FBA8, Fructose-bisphosphate aldolase 8, cytosolic, Arabidopsis thaliana

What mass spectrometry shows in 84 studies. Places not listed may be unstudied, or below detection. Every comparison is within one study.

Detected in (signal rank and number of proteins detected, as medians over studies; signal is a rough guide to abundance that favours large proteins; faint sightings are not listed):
- cell suspension culture — no. 3 of 4800 (1 study)
- root — no. 9 of 4800 (7 studies, 6 to 23)
- embryo — no. 8 of 1900 (1 study)
- cultured cells — no. 19 of 3500 (3 studies, 2 to 60)
- seedling (Arabidopsis thaliana with Actinacidiphila bryophytorum) — no. 36 of 2400 (1 study)
- seedling (Arabidopsis thaliana with Actinacidiphila cocklensis) — no. 40 of 2400 (1 study)
- mature pollen — no. 51 of 3700 (1 study)
- seedling — no. 63 of 3800 (20 studies, middle half 35 to 82)
- dry seed — no. 65 of 2800 (1 study)
- leaf epidermis (Arabidopsis thaliana with Fusarium graminearum) — no. 78 of 3600 (1 study)
- shoot — no. 96 of 4100 (6 studies, 68 to 170)
- leaf epidermis — no. 95 of 3700 (1 study)
- leaf — no. 80 of 2100 (17 studies, middle half 76 to 150)
- whole plant — no. 120 of 4600 (5 studies, 8 to 240)
- rosette — no. 94 of 2500 (5 studies, 37 to 180)
- seed — no. 100 of 1400 (3 studies, 38 to 110)
- leaf trichomes — no. 120 of 940 (1 study)

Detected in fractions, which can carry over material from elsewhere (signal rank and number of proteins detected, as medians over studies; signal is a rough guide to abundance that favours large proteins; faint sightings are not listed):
- cell suspension culture, soluble fraction — no. 5 of 6000 (1 study)
- hypocotyl, cytosol — no. 8 of 2900 (1 study)
- hypocotyl, membranes — no. 9 of 910 (1 study)
- cotyledon, soluble fraction — no. 36 of 1800 (1 study)
- seed, polysomes — no. 70 of 5300 (1 study)
- leaf, membranes — no. 68 of 2600 (1 study)
- leaf nuclei, nuclear extract — no. 61 of 1600 (1 study)
- leaf, Golgi apparatus — no. 42 of 730 (1 study)
- inflorescence, nuclei-enriched extract — no. 97 of 3200 (1 study)
- leaf, ammonium sulfate fraction — no. 69 of 1300 (1 study)
- leaf, cell wall — no. 97 of 2300 (1 study)
- leaf, apoplastic fluid — no. 83 of 1300 (1 study)
- root, plasma membrane — no. 160 of 4800 (1 study)
- seed, monosomes — no. 200 of 6300 (1 study)
- seedling, heat-stable proteome — no. 75 of 650 (1 study)
- leaf apoplast, apoplastic fluid (Arabidopsis thaliana with Albugo laibachii) — no. 130 of 2000 (1 study)
- chloroplasts — no. 210 of 3700 (1 study)
- germinating seed, heat-stable proteome — no. 78 of 490 (1 study)
- pollen, mitochondria — no. 140 of 880 (1 study)
- cultured cells, clathrin-coated vesicles — no. 290 of 3400 (1 study)
- leaf apoplast, apoplastic fluid — no. 220 of 1400 (2 studies, 140 to 290)
- leaf apoplast, apoplastic fluid (Arabidopsis thaliana with Albugo candida) — no. 260 of 2000 (1 study)

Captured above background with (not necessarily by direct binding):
- streptavidin pull-downs from biotin-treated 7-day-old Arabidopsis thaliana seedlings | GBPL3-TurboID-3HA pull-down vs wild-type control pull-down | 3.9-fold (n=2)
- immunoprecipitates from mitochondria-enriched fractions of Arabidopsis thaliana seedlings | RPL18 pull-down vs Col-0 control | quantified only in RPL18 IP (n=2)
- streptavidin pull-downs of biotinylated proteins from 4-day-old Arabidopsis thaliana seedlings | PNET1-TurboID pull-down vs wild type | 8.3-fold (n=2)

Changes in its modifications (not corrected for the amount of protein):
- K285 ubiquitination (K-ε-GG) (Q9LF98): 10-day-old Arabidopsis thaliana seedlings | dexamethasone (10 µM, 6 h, VND7 induction) vs mock, in VND7-VP16-GR line | 1.8-fold lower (n=4)
- K38 ubiquitination (K-ε-GG) (Q9LF98): 10-day-old Arabidopsis thaliana seedlings | dexamethasone (10 µM, 6 h, VND7 induction) vs mock, in VND7-VP16-GR line | 1.7-fold lower (n=4)